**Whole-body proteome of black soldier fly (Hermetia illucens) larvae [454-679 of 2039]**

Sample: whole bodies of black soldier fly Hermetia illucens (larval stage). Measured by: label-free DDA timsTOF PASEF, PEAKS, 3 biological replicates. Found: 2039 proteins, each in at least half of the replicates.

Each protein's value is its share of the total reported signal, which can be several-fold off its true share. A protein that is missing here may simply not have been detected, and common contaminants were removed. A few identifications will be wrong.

454. XP_037919850.1 protein spaetzle-like	62 ppm
455. XP_037917424.1 juvenile hormone epoxide hydrolase 1-like isoform X2	62 ppm
456. XP_037917276.1 ATP-dependent RNA helicase Ddx1	61 ppm
457. XP_037914255.1 uncharacterized protein LOC119653581 isoform X2	60 ppm
458. XP_037907684.1 sideroflexin-2	60 ppm
459. XP_037924135.1 integrin alpha-PS3-like isoform X3	60 ppm
460. XP_037916255.1 uncharacterized protein LOC119654783 isoform X2	60 ppm
461. XP_037905712.1 PXMP2/4 family protein 3	60 ppm
462. XP_037906983.1 copper transport protein ATOX1	60 ppm
463. XP_037904336.1 uncharacterized protein LOC119647471 isoform X3	59 ppm
464. XP_037918300.1 cytochrome P450 4d2-like	59 ppm
465. XP_037907866.1 cylicin-1	58 ppm
466. XP_037905280.1 flexible cuticle protein 12-like	58 ppm
467. XP_037922929.1 39S ribosomal protein L44 mitochondrial	57 ppm
468. XP_037919344.1 spermatogenesis-associated protein 20	56 ppm
469. XP_037913649.1 eukaryotic translation elongation factor 2	55 ppm
470. XP_037902944.1 NADH dehydrogenase [ubiquinone] 1 beta subcomplex subunit 7	55 ppm
471. XP_037923632.1 HIG1 domain family member 1A mitochondrial	55 ppm
472. XP_037924996.1 myogenesis-regulating glycosidase-like	55 ppm
473. XP_037911389.1 uncharacterized protein LOC119651733	53 ppm
474. XP_037920318.1 actin-87E	53 ppm
475. XP_037912793.1 probable small nuclear ribonucleoprotein Sm D2	52 ppm
476. XP_037910592.1 Krueppel homolog 2	52 ppm
477. XP_037902933.1 translation initiation factor eIF-2B subunit delta	52 ppm
478. XP_037915921.1 uncharacterized protein LOC119654548	52 ppm
479. XP_037913696.1 nesprin-1 isoform X7	51 ppm
480. XP_037907787.1 copper chaperone for superoxide dismutase	51 ppm
481. XP_037921738.1 uncharacterized protein LOC119658414	49 ppm
482. XP_037907349.1 DEAD-box helicase Dbp80	49 ppm
483. XP_037912056.1 ADP ATP carrier protein	49 ppm
484. XP_037926903.1 transcription factor A mitochondrial	49 ppm
485. XP_037919936.1 myosin light chain alkali isoform X2	48 ppm
486. XP_037903425.1 6-phosphogluconate dehydrogenase decarboxylating	48 ppm
487. XP_037906659.1 endocuticle structural protein SgAbd-6-like	48 ppm
488. XP_037908955.1 multidrug resistance protein homolog 49-like isoform X2	48 ppm
489. XP_037911541.1 2-oxoglutarate-dependent dioxygenase htyE-like	47 ppm
490. XP_037917299.1 glutamate--cysteine ligase regulatory subunit	47 ppm
491. XP_037902825.1 heat shock factor-binding protein 1	47 ppm
492. XP_037908353.1 phospholipid phosphatase 6	47 ppm
493. XP_037911460.1 probable cytochrome P450 12a5 mitochondrial isoform X1	46 ppm
494. XP_037913261.1 L-threonine ammonia-lyase isoform X2	46 ppm
495. XP_037917283.1 atypical kinase COQ8B mitochondrial	45 ppm
496. XP_037917397.1 tRNA (cytosine(34)-C(5))-methyltransferase	44 ppm
497. XP_037921110.1 mitochondrial amidoxime reducing component 2-like	44 ppm
498. XP_037905565.1 39S ribosomal protein L2 mitochondrial	44 ppm
499. XP_037903442.1 uncharacterized protein LOC119646882 isoform X3	42 ppm
500. XP_037915614.1 uncharacterized protein LOC119654346	42 ppm
501. XP_037914037.1 muscle-specific protein 20-like	42 ppm
502. XP_037924862.1 thioredoxin domain-containing protein 17-like	42 ppm
503. XP_037907863.1 uncharacterized protein LOC119649676	41 ppm
504. XP_037921382.1 larval cuticle protein LCP-30-like	41 ppm
505. XP_037911027.1 protein sel-1 homolog 1	41 ppm
506. XP_037923251.1 lysosome membrane protein 2	41 ppm
507. XP_037926440.1 nuclear pore membrane glycoprotein 210	40 ppm
508. XP_037923605.1 sorbitol dehydrogenase-like	40 ppm
509. XP_037921696.1 troponin I isoform X12	40 ppm
510. XP_037905718.1 85/88 kDa calcium-independent phospholipase A2 isoform X2	39 ppm
511. XP_037904731.1 choline-phosphate cytidylyltransferase A isoform X2	39 ppm
512. XP_037914833.1 transmembrane GTPase Marf isoform X4	39 ppm
513. XP_037908589.1 brachyurin-like	38 ppm
514. XP_037923353.1 MMS19 nucleotide excision repair protein homolog	38 ppm
515. XP_037909557.1 pyruvate kinase-like isoform X2	37 ppm
516. XP_037920516.1 phosphatidylinositol-3-phosphatase SAC1	37 ppm
517. XP_037914314.1 alpha-amylase A-like	36 ppm
518. XP_037909232.1 antigen 5 like allergen Cul n 1-like	36 ppm
519. XP_037922453.1 ribosome production factor 2 homolog	36 ppm
520. XP_037912412.1 HEAT repeat-containing protein 3	36 ppm
521. XP_037902495.1 phenoloxidase 2	36 ppm
522. XP_037902918.1 probable 28S rRNA (cytosine-C(5))-methyltransferase	36 ppm
523. XP_037917860.1 general odorant-binding protein 99b-like	35 ppm
524. XP_037916147.1 influenza virus NS1A-binding protein homolog isoform X3	35 ppm
525. XP_037910557.1 myosin regulatory light chain 2	35 ppm
526. XP_037909233.1 antigen 5 like allergen Cul n 1-like	34 ppm
527. XP_037915503.1 heat shock protein 60A	34 ppm
528. XP_037921209.1 CD109 antigen-like isoform X12	34 ppm
529. XP_037915167.1 acetyl-CoA carboxylase isoform X1	33 ppm
530. XP_037917533.1 nudix hydrolase 8 isoform X2	33 ppm
531. XP_037926887.1 farnesol dehydrogenase-like	32 ppm
532. XP_037903316.1 uncharacterized protein LOC119646797 isoform X3	32 ppm
533. XP_037921794.1 pyruvate dehydrogenase [acetyl-transferring]-phosphatase 1 mitochondrial	32 ppm
534. XP_037910923.1 NADP-dependent malic enzyme isoform X1	32 ppm
535. XP_037912695.1 uncharacterized protein YJR142W	31 ppm
536. XP_037903318.1 pyrroline-5-carboxylate reductase 2 isoform X1	31 ppm
537. XP_037925928.1 ATP-dependent RNA helicase p62-like isoform X1	31 ppm
538. XP_037913905.1 V-type proton ATPase catalytic subunit A	31 ppm
539. XP_037908597.1 endocuticle structural protein SgAbd-6-like	31 ppm
540. XP_037915734.1 UBX domain-containing protein 6	30 ppm
541. XP_037920001.1 aminopeptidase N-like isoform X1	30 ppm
542. XP_037913050.1 cytochrome P450 6a2-like	30 ppm
543. XP_037907883.1 protein spaetzle 5 isoform X3	30 ppm
544. XP_037904286.1 heat shock protein 83	29 ppm
545. XP_037919082.1 triosephosphate isomerase	29 ppm
546. XP_037910392.1 filamin-A isoform X2	29 ppm
547. XP_037916880.1 esterase B1-like isoform X1	29 ppm
548. XP_037917306.1 putative pre-mRNA-splicing factor ATP-dependent RNA helicase PRP1	29 ppm
549. XP_037910132.1 ras-related protein Rab-38 isoform X4	29 ppm
550. XP_037926503.1 embryonic polarity protein dorsal-like isoform X2	29 ppm
551. XP_037914522.1 26S proteasome non-ATPase regulatory subunit 5	28 ppm
552. XP_037914001.1 sarcoplasmic calcium-binding protein	28 ppm
553. XP_037913572.1 zinc carboxypeptidase-like	28 ppm
554. XP_037916141.1 WD repeat-containing protein 43	28 ppm
555. XP_037908514.1 OCIA domain-containing protein 1 isoform X2	27 ppm
556. XP_037905506.1 ATP-citrate synthase isoform X2	27 ppm
557. XP_037907834.1 glutactin-like	27 ppm
558. XP_037904473.1 ribosomal protein S6 kinase beta-2 isoform X2	27 ppm
559. XP_037909236.1 antigen 5 like allergen Cul n 1-like	26 ppm
560. XP_037917978.1 delta-like protein 4 isoform X2	26 ppm
561. XP_037925563.1 chitinase-like protein Idgf4	26 ppm
562. XP_037916706.1 hydroxyacid oxidase 1-like	26 ppm
563. XP_037904267.1 triple functional domain protein	25 ppm
564. XP_037915708.1 lissencephaly-1 homolog	25 ppm
565. XP_037902688.1 cytochrome P450 6A1-like	25 ppm
566. XP_037926749.1 lambda-crystallin homolog	25 ppm
567. XP_037908175.1 serine/threonine-protein kinase 11-interacting protein isoform X1	25 ppm
568. XP_037904477.1 eukaryotic translation initiation factor 2A	25 ppm
569. XP_037921207.1 troponin C-like	25 ppm
570. XP_037916092.1 uncharacterized protein LOC119654669	24 ppm
571. XP_037922976.1 ubiquitin-like protein 4A	23 ppm
572. XP_037924026.1 endocuticle structural glycoprotein SgAbd-2-like	23 ppm
573. XP_037906227.1 probable aconitate hydratase mitochondrial	23 ppm
574. XP_037903754.1 proprotein convertase subtilisin/kexin type 5-like	23 ppm
575. XP_037916663.1 28S ribosomal protein S30 mitochondrial	22 ppm
576. XP_037924686.1 heme oxygenase 2	22 ppm
577. XP_037906311.1 peroxisomal multifunctional enzyme type 2	22 ppm
578. XP_037905738.1 larval serum protein 1 gamma chain-like	22 ppm
579. XP_037907941.1 3-oxoacyl-[acyl-carrier-protein] reductase FabG-like	22 ppm
580. XP_037920089.1 neurobeachin isoform X13	22 ppm
581. XP_037903379.1 probable cytochrome P450 6d5 isoform X2	22 ppm
582. XP_037909391.1 phosphoglycerate mutase 2	21 ppm
583. XP_037920758.1 glycerol-3-phosphate dehydrogenase	21 ppm
584. XP_037903257.1 cytochrome P450 6a2-like	21 ppm
585. XP_037921664.1 uncharacterized protein LOC119658374	21 ppm
586. XP_037920621.1 60S ribosomal protein L7a	21 ppm
587. XP_037913940.1 60S acidic ribosomal protein P2	21 ppm
588. XP_037908368.1 vasotab-like isoform X1	21 ppm
589. XP_037907936.1 troponin C isoform X1	20 ppm
590. XP_037915904.1 cdc42 homolog	20 ppm
591. XP_037921435.1 moesin/ezrin/radixin homolog 1	20 ppm
592. XP_037912938.1 cysteine-rich with EGF-like domain protein 2 isoform X1	20 ppm
593. XP_037924241.1 glyoxylate reductase/hydroxypyruvate reductase	20 ppm
594. XP_037911014.1 elongation factor 1-gamma	20 ppm
595. XP_037923410.1 40S ribosomal protein S8	20 ppm
596. XP_037915501.1 60 kDa SS-A/Ro ribonucleoprotein	20 ppm
597. XP_037904062.1 mitochondrial import receptor subunit TOM7 homolog	20 ppm
598. XP_037905278.1 endocuticle structural protein SgAbd-6-like	19 ppm
599. XP_037911214.1 60S ribosomal protein L5	19 ppm
600. XP_037905606.1 isocitrate dehydrogenase	19 ppm
601. XP_037911144.1 general odorant-binding protein 99a-like	19 ppm
602. XP_037919054.1 uncharacterized protein LOC119656655 isoform X3	19 ppm
603. XP_037922762.1 uncharacterized protein LOC119658961	19 ppm
604. XP_037909865.1 V-type proton ATPase subunit B	19 ppm
605. XP_037907040.1 uncharacterized protein LOC119649100 isoform X2	19 ppm
606. XP_037902616.1 reticulocalbin-2	19 ppm
607. XP_037922438.1 ribosomal protein S6 kinase 2 beta isoform X5	19 ppm
608. XP_037920183.1 serine protease 7-like	19 ppm
609. XP_037908286.1 gram-negative bacteria-binding protein 3-like	19 ppm
610. XP_037903267.1 probable cytochrome P450 6a14	18 ppm
611. XP_037904566.1 staphylococcal nuclease domain-containing protein 1	18 ppm
612. XP_037927182.1 RINT1-like protein	18 ppm
613. XP_037910274.1 skin secretory protein xP2-like	18 ppm
614. XP_037909818.1 trifunctional enzyme subunit alpha mitochondrial isoform X2	18 ppm
615. XP_037917075.1 glucose dehydrogenase	18 ppm
616. XP_037919193.1 transferrin	18 ppm
617. XP_037926988.1 alpha-tocopherol transfer protein-like	18 ppm
618. XP_037910301.1 uncharacterized protein LOC119651048	18 ppm
619. XP_037918321.1 general odorant-binding protein 99a-like	17 ppm
620. XP_037922731.1 inactive serine protease scarface	17 ppm
621. XP_037906720.1 L-lactate dehydrogenase	17 ppm
622. XP_037915729.1 uncharacterized protein LOC119654413	17 ppm
623. XP_037906001.1 pupal cuticle protein Edg-78E-like	17 ppm
624. XP_037926574.1 lipid storage droplets surface-binding protein 1	17 ppm
625. XP_037922941.1 3-ketoacyl-CoA thiolase mitochondrial	17 ppm
626. XP_037921272.1 CD109 antigen-like isoform X20	17 ppm
627. XP_037907058.1 superoxide dismutase	17 ppm
628. XP_037926388.1 UDP-glucosyltransferase 2-like isoform X2	16 ppm
629. XP_037914682.1 uncharacterized protein LOC119653765	16 ppm
630. XP_037908912.1 ice-structuring glycoprotein-like	16 ppm
631. XP_037921259.1 pupal cuticle protein Edg-78E-like	16 ppm
632. XP_037917024.1 Golgi phosphoprotein 3 homolog sauron	16 ppm
633. XP_037903887.1 lipase member H-A-like isoform X2	16 ppm
634. XP_037917237.1 calmodulin	16 ppm
635. XP_037919986.1 pupal cuticle protein-like	16 ppm
636. XP_037911988.1 angiotensin-converting enzyme	16 ppm
637. XP_037924430.1 uncharacterized protein LOC119660112	16 ppm
638. XP_037927155.1 uncharacterized protein LOC119661757	15 ppm
639. XP_037909168.1 pupal cuticle protein Edg-78E-like	15 ppm
640. XP_037915798.1 40S ribosomal protein S18	15 ppm
641. XP_037910826.1 cytochrome P450 6a8-like isoform X1	15 ppm
642. XP_037916437.1 extracellular superoxide dismutase	15 ppm
643. XP_037926062.1 serine/threonine-protein phosphatase 2B catalytic subunit 3-like isoform X6	15 ppm
644. XP_037908845.1 aspartate aminotransferase cytoplasmic	15 ppm
645. XP_037924127.1 probable fatty acid-binding protein	15 ppm
646. XP_037912367.1 cytosolic 10-formyltetrahydrofolate dehydrogenase	15 ppm
647. XP_037921263.1 40S ribosomal protein S10b	15 ppm
648. XP_037920000.1 endocuticle structural glycoprotein SgAbd-8-like	15 ppm
649. XP_037906043.1 short/branched chain specific acyl-CoA dehydrogenase mitochondrial	15 ppm
650. XP_037920191.1 aminopeptidase N-like	14 ppm
651. XP_037920308.1 hemoglobin F-I-like	14 ppm
652. XP_037910145.1 glutathione S-transferase 1-like	14 ppm
653. XP_037914099.1 40S ribosomal protein S5	14 ppm
654. XP_037920444.1 NPC intracellular cholesterol transporter 1 homolog 1b	14 ppm
655. XP_037914095.1 putative aminopeptidase W07G4.4	14 ppm
656. XP_037903891.1 pancreatic triacylglycerol lipase-like	14 ppm
657. XP_037926350.1 uncharacterized protein LOC119661201 isoform X2	14 ppm
658. XP_037918059.1 clathrin light chain isoform X4	14 ppm
659. XP_037927134.1 UDP-glycosyltransferase UGT4-like isoform X1	14 ppm
660. XP_037912717.1 neurochondrin homolog	13 ppm
661. XP_037918330.1 general odorant-binding protein 99a-like	13 ppm
662. XP_037923197.1 probable Golgi SNAP receptor complex member 2	13 ppm
663. XP_037923040.1 endoplasmin	13 ppm
664. XP_037908355.1 rutC family protein UK114 isoform X1	13 ppm
665. XP_037916611.1 general odorant-binding protein 99a-like	12 ppm
666. XP_037913713.1 profilin	12 ppm
667. XP_037916025.1 lysozyme-like	12 ppm
668. XP_037913561.1 uncharacterized protein LOC119653111	12 ppm
669. XP_037903459.1 glycogenin-1 isoform X4	12 ppm
670. XP_037908591.1 40S ribosomal protein S12	12 ppm
671. XP_037919965.1 endocuticle structural glycoprotein SgAbd-1-like	12 ppm
672. XP_037916951.1 probable phenylalanine--tRNA ligase mitochondrial	12 ppm
673. XP_037902936.1 60S ribosomal protein L13	12 ppm
674. XP_037906926.1 uncharacterized protein LOC119649038	12 ppm
675. XP_037915910.1 uncharacterized protein LOC119654537	11 ppm
676. XP_037916199.1 trypsin beta-like	11 ppm
677. XP_037905338.1 acetyl-coenzyme A synthetase	11 ppm
678. XP_037915905.1 leukotriene A-4 hydrolase	11 ppm
679. XP_037917856.1 succinate dehydrogenase [ubiquinone] flavoprotein subunit mitochondrial	11 ppm